Title: cysC, Adenylyl-sulfate kinase in Escherichia coli

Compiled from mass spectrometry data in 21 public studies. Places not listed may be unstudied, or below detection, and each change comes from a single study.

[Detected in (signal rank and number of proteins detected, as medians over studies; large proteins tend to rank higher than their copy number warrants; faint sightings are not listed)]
• cultured cells  no. 940 of 1800 (14 studies, middle half 850 to 1000)
• biofilm  no. 1400 of 2500 (1 study)

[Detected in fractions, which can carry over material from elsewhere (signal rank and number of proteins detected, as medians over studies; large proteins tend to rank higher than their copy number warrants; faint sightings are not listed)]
• cultured cells, protein aggregates  no. 260 of 2400 (1 study)
• cultured cells, soluble high molecular weight fraction  no. 430 of 1800 (1 study)

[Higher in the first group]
• periplasmic hGH production (DsbA signal peptide) vs empty vector [Escherichia coli W3110 Δrha cells carrying a rhamnose-inducible expression vector, grown in LB]: quantified only in DsbA-hGH (n=3)
• aerobic vs anaerobic growth, wild type [Escherichia coli K-12 MG1655 cells grown in MOPS glucose minimal medium]: 1.9-fold (n=3)
• early stationary phase vs exponential phase [Escherichia coli K-12 DH5α cells grown in M9LB medium]: 2.2-fold (n=3)
• hfq deletion vs wild type [Escherichia coli K-12 MG1655 cells grown in Gutnick minimal medium and nitrogen-starved for 24 h]: 1.4-fold (n=3)

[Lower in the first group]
• exponential phase vs lag phase [Escherichia coli K-12 DH5α cells grown in M9LB medium]: 2.6-fold (n=3)
• nitroxoline-resistant mutant M7 vs wild type [Escherichia coli ATCC 25922 grown to early stationary phase in Mueller-Hinton broth]: 1.9-fold (n=4)
• glucose plus casamino acids vs glucose only, wild type [Escherichia coli BW25113 cells grown in M9 minimal medium]: 2.9-fold (n=3)
• glucose plus casamino acids vs glucose only, strain LY177 [Escherichia coli cells grown in M9 minimal medium]: 1.8-fold (n=3)
• tolC ybjP double deletion vs wild type, stationary phase [Escherichia coli BW25113 cells grown in Mueller Hinton broth, stationary phase]: 3.8-fold (n=3)

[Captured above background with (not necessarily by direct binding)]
• DXPS pull-down vs blank control [pull-downs from Escherichia coli MG1655 lysate with His-tag immobilized DXPS]: 6.3-fold (n=3, technical repeats)
• DXPS-ABP 1 adduct pull-down vs biotin control [pull-downs from Escherichia coli MG1655 lysate with immobilized DXPS-ABP 1 adducts]: 2.8-fold (n=3, technical repeats)